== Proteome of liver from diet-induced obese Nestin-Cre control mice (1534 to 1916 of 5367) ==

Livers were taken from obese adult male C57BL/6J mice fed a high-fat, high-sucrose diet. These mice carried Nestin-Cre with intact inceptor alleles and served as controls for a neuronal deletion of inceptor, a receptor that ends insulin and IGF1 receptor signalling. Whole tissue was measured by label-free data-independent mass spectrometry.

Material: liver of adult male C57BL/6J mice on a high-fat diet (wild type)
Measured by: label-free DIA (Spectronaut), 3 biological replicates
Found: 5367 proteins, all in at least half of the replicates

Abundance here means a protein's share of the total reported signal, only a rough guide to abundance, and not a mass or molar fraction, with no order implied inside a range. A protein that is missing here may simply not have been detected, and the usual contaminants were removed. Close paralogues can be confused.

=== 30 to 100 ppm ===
gene	protein
A1cf	APOBEC1 complementation factor
Aadat	Kynurenine/alpha-aminoadipate aminotransferase, mitochondrial
Abcb4	Phosphatidylcholine translocator ABCB4
Abcc2	ATP-binding cassette sub-family C member 2
Abcd1	ATP-binding cassette sub-family D member 1
Abcd2	ATP-binding cassette sub-family D member 2
Abcf1	ATP-binding cassette sub-family F member 1
Acox3	Peroxisomal acyl-coenzyme A oxidase 3
Actr1a	Alpha-centractin
Adpgk	ADP-dependent glucokinase
Adsl	Adenylosuccinate lyase
Adtrp	Androgen-dependent TFPI-regulating protein
Afg3l1	Mitochondrial inner membrane m-AAA protease component AFG3L1
Afmid	Kynurenine formamidase
Agpat2	1-acyl-sn-glycerol-3-phosphate acyltransferase beta
Agxt2	Alanine--glyoxylate aminotransferase 2, mitochondrial
Ahsg	Alpha-2-HS-glycoprotein
Akap9	Isoform of Q70FJ1, PACT_coil_coil domain-containing protein
Akr1c12	Aldo_ket_red domain-containing protein
Akr1c14	Aldo_ket_red domain-containing protein
Akr1c20	Aldo_ket_red domain-containing protein
Aldh1a7	Aldehyde dehydrogenase, cytosolic 1
Alg6	Dolichyl pyrophosphate Man9GlcNAc2 alpha-1,3-glucosyltransferase
Alyref	THO complex subunit 4
Amdhd1	Probable imidazolonepropionase
Amdhd2	N-acetylglucosamine-6-phosphate deacetylase
Amt	Aminomethyltransferase, mitochondrial
Ank2	Ankyrin-2
Ankfy1	Rabankyrin-5
Anpep	Aminopeptidase N
Ap1g1	AP-1 complex subunit gamma-1
Ap1m1	AP-1 complex subunit mu-1
Apmap	Adipocyte plasma membrane-associated protein
Apoa5	Apolipoprotein A-V
Apool	MICOS complex subunit Mic27
Arfgap1	Isoform of Q9EPJ9, Arf-GAP domain-containing protein
Arfgef1	Brefeldin A-inhibited guanine nucleotide-exchange protein 1
Atcay	Caytaxin
Atg7	Ubiquitin-like modifier-activating enzyme ATG7
Atp11a	Phospholipid-transporting ATPase IH
Atp13a1	Endoplasmic reticulum transmembrane helix translocase
Atp2a2	Sarcoplasmic/endoplasmic reticulum calcium ATPase 2
Bsdc1	BSD domain-containing protein 1
C4b	Complement C4-B
Cab39	Calcium-binding protein 39
Ccdc22	Coiled-coil domain-containing protein 22
Cda	Cytidine deaminase
Cdk5	Cyclin-dependent kinase 5
Cds2	Phosphatidate cytidylyltransferase 2
Ces1e	Carboxylesterase 1E
Chd4	Chromodomain-helicase-DNA-binding protein 4
Cideb	Lipid transferase CIDEB
Cldn3	Claudin-3
Clic1	Chloride intracellular channel protein 1
Cltb	Clathrin light chain B
Cmc2	COX assembly mitochondrial protein 2 homolog
Cmpk2	UMP-CMP kinase 2, mitochondrial
Cobll1	Cordon-bleu protein-like 1
Col4a2	Collagen alpha-2(IV) chain
Commd3	COMM domain-containing protein 3
Cops3	COP9 signalosome complex subunit 3
Copz1	Coatomer subunit zeta-1
Cpn2	Carboxypeptidase N subunit 2
Cpne3	Copine-3
Crkl	Crk-like protein
Cryzl2	Quinone oxidoreductase-like protein 2
Csnk2b	Casein kinase II subunit beta
Cstf1	Cleavage stimulation factor subunit 1
Ctnna2	Catenin alpha-2
Ctsc	Dipeptidyl peptidase 1
Cul1	Cullin-1
Cul4b	Cullin-4B
Cyba	Cytochrome b-245 light chain
Cyp2d9	Cytochrome P450 2D9
Cyp2j6	Cytochrome P450 2J6
Cyp39a1	24-hydroxycholesterol 7-alpha-hydroxylase
Cyp3a25	Cytochrome P450 3A25
Dag1	Dystroglycan 1
Dap3	Small ribosomal subunit protein mS29
Dazap1	DAZ-associated protein 1
Dcaf11	DDB1- and CUL4-associated factor 11
Dcxr	L-xylulose reductase
Ddc	Aromatic-L-amino-acid decarboxylase
Ddx3y	ATP-dependent RNA helicase DDX3Y
Dhrs7b	Dehydrogenase/reductase SDR family member 7B
Dhx15	ATP-dependent RNA helicase DHX15
Dmd	Dystrophin
Dnajc19	Mitochondrial import inner membrane translocase subunit TIM14
Dpp3	Dipeptidyl peptidase 3
Dpyd	Dihydropyrimidine dehydrogenase [NADP(+)]
Edf1	Endothelial differentiation-related factor 1
Eef1a2	Elongation factor 1-alpha 2
Eef1e1	Eukaryotic translation elongation factor 1 epsilon-1
Eif3e	Eukaryotic translation initiation factor 3 subunit E
Eif3g	Eukaryotic translation initiation factor 3 subunit G
Eif3m	Eukaryotic translation initiation factor 3 subunit M
Eif6	Eukaryotic translation initiation factor 6
Elob	Elongin-B
Emc1	ER membrane protein complex subunit 1
Emc2	ER membrane protein complex subunit 2
Emc8	ER membrane protein complex subunit 8
Engase	Cytosolic endo-beta-N-acetylglucosaminidase
Epb41l2	Band 4.1-like protein 2
Epm2aip1	EPM2A-interacting protein 1
Erg28	Ergosterol biosynthetic protein 28 homolog
Ergic1	Endoplasmic reticulum-Golgi intermediate compartment protein 1
Erh	Enhancer of rudimentary homolog
Faf2	FAS-associated factor 2
Fahd1	Oxaloacetate tautomerase FAHD1, mitochondrial
Fam171b	Protein FAM171B
Fau	Ubiquitin-like FUBI-ribosomal protein eS30 fusion protein
Fdft1	Squalene synthase
Fdxr	NADPH:adrenodoxin oxidoreductase, mitochondrial
Fech	Ferrochelatase, mitochondrial
Ferry3	FERRY endosomal RAB5 effector complex subunit 3
Fis1	Mitochondrial fission 1 protein
Fmo2	Dimethylaniline monooxygenase [N-oxide-forming] 2
Fmod	Fibromodulin
Frrs1	Isoform of Q8K385, Ferric-chelate reductase 1
Gabarapl1	Gamma-aminobutyric acid receptor-associated protein-like 1
Gch1	GTP cyclohydrolase 1
Gfm1	Elongation factor G, mitochondrial
Gfm2	Ribosome-releasing factor 2, mitochondrial
Ghitm	Growth hormone-inducible transmembrane protein
Glg1	Golgi apparatus protein 1
Gm4952	Glycine N-acyltransferase-like protein
Gmppb	Mannose-1-phosphate guanylyltransferase catalytic subunit beta
Gna11	Guanine nucleotide-binding protein subunit alpha-11
Gnb1	Guanine nucleotide-binding protein G(I)/G(S)/G(T) subunit beta-1
Gpd1l	Glycerol-3-phosphate dehydrogenase 1-like protein
Gpld1	Isoform of O70362, Glycosyl-phosphatidylinositol-specific phospholipase D
Gps1	COP9 signalosome complex subunit 1
Grpel1	GrpE protein homolog 1, mitochondrial
Gsdmd	Gasdermin-D
Gss	Glutathione synthetase
Gstm7	Isoform of Q80W21, Glutathione transferase
Gstt2	Glutathione S-transferase theta-2
Hbb-y	Hemoglobin subunit epsilon-Y2
Hhatl	Protein-cysteine N-palmitoyltransferase HHAT-like protein
Hint3	Adenosine 5'-monophosphoramidase HINT3
Hmgcll1	3-hydroxy-3-methylglutaryl-CoA lyase, cytoplasmic
Hnrnpc	Heterogeneous nuclear ribonucleoproteins C1/C2
Hnrnpll	Heterogeneous nuclear ribonucleoprotein L-like
Hprt1	Hypoxanthine-guanine phosphoribosyltransferase
Hrg	Histidine-rich glycoprotein
Hsd17b6	17-beta-hydroxysteroid dehydrogenase type 6
Hspb8	Heat shock protein beta-8
Hypk	Huntingtin-interacting protein K
Iba57	Iron-sulfur cluster assembly factor IBA57, mitochondrial
Ifi204	Interferon-activable protein 204
Igkc	Immunoglobulin kappa constant
Igkv8-21	Ig-like domain-containing protein
Igsf8	Isoform of Q8R366, Immunoglobulin superfamily member 8
Ilf2	Interleukin enhancer-binding factor 2
Ilvbl	2-hydroxyacyl-CoA lyase 2
Ipo5	Importin-5
Iqgap1	Ras GTPase-activating-like protein IQGAP1
Itga1	Integrin alpha-1
Itgb5	Integrin beta-5
Itpa	Inosine triphosphate pyrophosphatase
Itpr2	Inositol 1,4,5-trisphosphate-gated calcium channel ITPR2
Itsn2	Intersectin-2
Keg1	Glycine N-acyltransferase-like protein Keg1
Khdrbs1	KH domain-containing, RNA-binding, signal transduction-associated protein 1
Kpna3	Importin subunit alpha-4
L3hypdh	Trans-L-3-hydroxyproline dehydratase
Lage3	EKC/KEOPS complex subunit Lage3
Lamtor1	Ragulator complex protein LAMTOR1
Larp1	La-related protein 1
Lgalsl	Galectin-related protein
Lhpp	Phospholysine phosphohistidine inorganic pyrophosphate phosphatase
Lonp2	Lon protease homolog 2, peroxisomal
Lsm12	Protein LSM12
Luc7l2	Putative RNA-binding protein Luc7-like 2
Magoh/Magohb	Protein mago nashi homolog
Man2b2	Epididymis-specific alpha-mannosidase
Man2c1	Alpha-mannosidase 2C1
Maoa	Amine oxidase [flavin-containing] A
Map4	Isoform of P27546, Microtubule-associated protein
Map7d2	MAP7 domain-containing protein 2
Mbl1	Mannose-binding protein A
Mbnl1	Muscleblind-like protein 1
Mbnl2	Muscleblind-like protein 2
Mcat	Malonyl-CoA-acyl carrier protein transacylase, mitochondrial
Mcfd2	Multiple coagulation factor deficiency protein 2 homolog
Met	Hepatocyte growth factor receptor
Mfhas1	Malignant fibrous histiocytoma-amplified sequence 1 homolog
Mfn2	Mitofusin-2
Mgat1	Alpha-1,3-mannosyl-glycoprotein 2-beta-N-acetylglucosaminyltransferase
Mgrn1	E3 ubiquitin-protein ligase MGRN1
Mia3	Transport and Golgi organization protein 1 homolog
Mib1	E3 ubiquitin-protein ligase MIB1
Mipep	Mitochondrial intermediate peptidase
Mmaa	Methylmalonic aciduria type A homolog, mitochondrial
Mogs	Mannosyl-oligosaccharide glucosidase
Mospd2	Motile sperm domain-containing protein 2
Mrpl1	Large ribosomal subunit protein uL1m
Mrpl17	Large ribosomal subunit protein bL17m
Mrpl45	Large ribosomal subunit protein mL45
Mrps16	Small ribosomal subunit protein bS16m
Mrps34	Small ribosomal subunit protein mS34
Mrps7	Small ribosomal subunit protein uS7m
mt-Nd2	NADH-ubiquinone oxidoreductase chain 2
Mtdh	Protein LYRIC
Mtor	Serine/threonine-protein kinase mTOR
Mydgf	Myeloid-derived growth factor
Myo18a	Unconventional myosin-XVIIIa
Naga	Alpha-N-acetylgalactosaminidase
Napg	Gamma-soluble NSF attachment protein
Nat2	Arylamine N-acetyltransferase 2
Nat8	N-acetyltransferase 8
Nat8f5	Probable N-acetyltransferase family 8 member 5
Ndufaf4	NADH dehydrogenase [ubiquinone] 1 alpha subcomplex assembly factor 4
Nfib	Nuclear factor 1 B-type
Nhlrc2	NHL repeat-containing protein 2
Nipsnap1	Protein NipSnap homolog 1
Nln	Neurolysin, mitochondrial
Nlrx1	NLR family member X1
Nmnat3	Nicotinamide/nicotinic acid mononucleotide adenylyltransferase 3
Nmral1	NmrA-like family domain-containing protein 1
Nmt1	Glycylpeptide N-tetradecanoyltransferase 1
Nono	Non-POU domain-containing octamer-binding protein
Nrdc	Nardilysin
Nub1	NEDD8 ultimate buster 1
Nudt9	ADP-ribose pyrophosphatase, mitochondrial
Nup155	Nuclear pore complex protein Nup155
Nup85	Nuclear pore complex protein Nup85
Oard1	ADP-ribose glycohydrolase OARD1
Opa3	Optic atrophy 3 protein homolog
Osbp	Oxysterol-binding protein 1
Ostf1	Osteoclast-stimulating factor 1
Pabpc4	Isoform of Q6PHQ9, Polyadenylate-binding protein
Pacsin2	Protein kinase C and casein kinase substrate in neurons protein 2
Paics	Bifunctional phosphoribosylaminoimidazole carboxylase/phosphoribosylaminoimidazole succinocarboxamide synthetase
Paqr9	Membrane progesterone receptor epsilon
Pccb	Propionyl-CoA carboxylase beta chain, mitochondrial
Pdcd6	Programmed cell death protein 6
Pde3b	cGMP-inhibited 3',5'-cyclic phosphodiesterase 3B
Pdk1	[Pyruvate dehydrogenase (acetyl-transferring)] kinase isozyme 1, mitochondrial
Pdk2	[Pyruvate dehydrogenase (acetyl-transferring)] kinase isozyme 2, mitochondrial
Pex2	Peroxisome biogenesis factor 2
Pex5	Peroxisomal targeting signal 1 receptor
Pex7	Peroxisomal targeting signal 2 receptor
Pf4	Platelet factor 4
Pfas	Phosphoribosylformylglycinamidine synthase
Pgm3	Phosphoacetylglucosamine mutase
Pgp	Glycerol-3-phosphate phosphatase
Phactr4	Phosphatase and actin regulator 4
Phf3	PHD finger protein 3
Phka2	Phosphorylase b kinase regulatory subunit alpha, liver isoform
Phkb	Phosphorylase b kinase regulatory subunit beta
Picalm	Phosphatidylinositol-binding clathrin assembly protein
Pitrm1	Presequence protease, mitochondrial
Pkp2	Plakophilin-2
Plec	Plectin
Plxnb2	Plexin-B2
Pmpcb	Mitochondrial-processing peptidase subunit beta
Poldip2	Polymerase delta-interacting protein 2
Ppid	Peptidyl-prolyl cis-trans isomerase D
Ppox	Protoporphyrinogen oxidase
Prkar1a	cAMP-dependent protein kinase type I-alpha regulatory subunit
Prkra	Interferon-inducible double-stranded RNA-dependent protein kinase activator A
Prpf19	Pre-mRNA-processing factor 19
Prps1	Ribose-phosphate pyrophosphokinase 1
Prxl2a	Peroxiredoxin-like 2A
Psmd12	26S proteasome non-ATPase regulatory subunit 12
Psph	Phosphoserine phosphatase
Ptbp3	Polypyrimidine tract-binding protein 3
Ptpn11	Tyrosine-protein phosphatase non-receptor type 11
Ptpn6	Tyrosine-protein phosphatase non-receptor type 6
Rab2a	Ras-related protein Rab-2A
Rab5a	Ras-related protein Rab-5A
Rab5b	Ras-related protein Rab-5B
Rabif	Guanine nucleotide exchange factor MSS4
Rala	Ras-related protein Ral-A
Ranbp3	Ran-binding protein 3
Rbbp4	Histone-binding protein RBBP4
Rbmxl1	RNA binding motif protein, X-linked-like-1
Rcc1	Regulator of chromosome condensation
Rdh16	Retinol dehydrogenase 16
Rdh16f2	Cis-retinol/3alpha hydroxysterol short-chain dehydrogenase-like protein
Rela	Transcription factor p65
Rhot2	Mitochondrial Rho GTPase 2
Rmnd1	Required for meiotic nuclear division protein 1 homolog
Rps6kb1	Ribosomal protein S6 kinase beta-1
Rragc	Ras-related GTP-binding protein C
Rtcb	RNA-splicing ligase RtcB homolog
Rtn4	Reticulon-4
Rtn4ip1	NAD(P)H oxidoreductase RTN4IP1, mitochondrial
Rxra	Retinoic acid receptor RXR-alpha
S100a10	Protein S100-A10
S100a13	Protein S100-A13
Saa4	Serum amyloid A-4 protein
Sarnp	SAP domain-containing ribonucleoprotein
Scfd1	Sec1 family domain-containing protein 1
Sco1	Protein SCO1 homolog, mitochondrial
Scpep1	Retinoid-inducible serine carboxypeptidase
Scrn3	Secernin-3
Sec13	Protein SEC13 homolog
Sec24c	Isoform of G3X972, Sec24-related gene family, member C (S. cerevisiae)
Selenot	Thioredoxin reductase-like selenoprotein T
Septin11	Septin-11
Septin7	Septin-7
Septin9	Septin-9
Sf3b1	Splicing factor 3B subunit 1
Sf3b3	Splicing factor 3B subunit 3
Sgcg	Gamma-sarcoglycan
Sgsm1	Isoform of Q8BPQ7, Small G protein signaling modulator 1
Sh3bgrl3	SH3 domain-binding glutamic acid-rich-like protein 3
Sirt2	NAD-dependent protein deacetylase sirtuin-2
Sirt5	NAD-dependent protein deacylase sirtuin-5, mitochondrial
Skic8	Superkiller complex protein 8
Slc10a1	Hepatic sodium/bile acid cotransporter
Slc22a27	Solute carrier family 22 member 27
Slc25a45	Solute carrier family 25 member 45
Slc37a4	MFS domain-containing protein
Slc67a1	Solute carrier family 22 member 18
Slirp	SRA stem-loop-interacting RNA-binding protein, mitochondrial
Sltm	SAFB-like transcription modulator
Smu1	WD40 repeat-containing protein SMU1
Spcs2	Signal peptidase complex subunit 2
Sptbn2	Spectrin beta chain
Sqle	Squalene monooxygenase
Sqstm1	Sequestosome-1
Srp68	Signal recognition particle subunit SRP68
Srrm2	Serine/arginine repetitive matrix protein 2
Srsf5	Serine/arginine-rich splicing factor 5
St13	Hsc70-interacting protein
Stam2	Signal transducing adapter molecule 2
Stat3	Signal transducer and activator of transcription 3
Stk16	Serine/threonine-protein kinase 16
Stk38l	Serine/threonine-protein kinase 38-like
Strap	Serine-threonine kinase receptor-associated protein
Sts	Steryl-sulfatase
Stx16	Syntaxin-16
Stx4	Syntaxin-4
Sugt1	Protein SGT1 homolog
Sumo3	Small ubiquitin-related modifier 3
Syncrip	Heterogeneous nuclear ribonucleoprotein Q
Syvn1	E3 ubiquitin-protein ligase synoviolin
Taco1	Translational activator of cytochrome c oxidase 1
Tango2	Transport and Golgi organization 2 homolog
Taok3	Serine/threonine-protein kinase TAO3
Tap2	Antigen peptide transporter 2
Tbc1d24	TBC1 domain family member 24
Tbc1d8b	TBC1 domain family member 8B
Tbcb	Tubulin-folding cofactor B
Tbrg4	FAST kinase domain-containing protein 4
Tcirg1	V-type proton ATPase subunit a
Thnsl2	Threonine synthase-like 2
Tlcd1	TLC domain-containing protein 1
Tmco1	Calcium load-activated calcium channel
Tmem126a	Transmembrane protein 126A
Tmem177	Transmembrane protein 177
Tmem214	Transmembrane protein 214
Tmem30a	Cell cycle control protein 50A
Tmem53	Transmembrane protein 53
Tmpo	Lamina-associated polypeptide 2, isoforms beta/delta/epsilon/gamma
Tmx4	Thioredoxin-related transmembrane protein 4
Tomm40	Mitochondrial import receptor subunit TOM40 homolog
Tpp2	Tripeptidyl-peptidase 2
Tsc22d1	TSC22 domain family protein 1
Tsnax	Translin-associated protein X
Twf1	Twinfilin-1
Ube2l6	Ubiquitin/ISG15-conjugating enzyme E2 L6
Ube2m	NEDD8-conjugating enzyme Ubc12
Ube3c	Ubiquitin-protein ligase E3C
Ube4a	Ubiquitin conjugation factor E4 A
Ubr4	E3 ubiquitin-protein ligase UBR4
Ufc1	Ubiquitin-fold modifier-conjugating enzyme 1
Ufm1	Ubiquitin-fold modifier 1
Ugt1a9	UDP-glucuronosyltransferase 1A9
Uroc1	Urocanate hydratase
Usp39	Ubiquitin carboxyl-terminal hydrolase 39
Utrn	Utrophin
Vapb	Vesicle-associated membrane protein-associated protein B
Vars1	Valine--tRNA ligase
Wdr5	WD repeat-containing protein 5
Wipi2	WD repeat domain phosphoinositide-interacting protein 2
Xpnpep1	Isoform of Q6P1B1, Xaa-Pro aminopeptidase 1
Yars	Isoform of Q91WQ3, Tyrosine--tRNA ligase
Zc3h15	Zinc finger CCCH domain-containing protein 15
Zmpste24	CAAX prenyl protease 1 homolog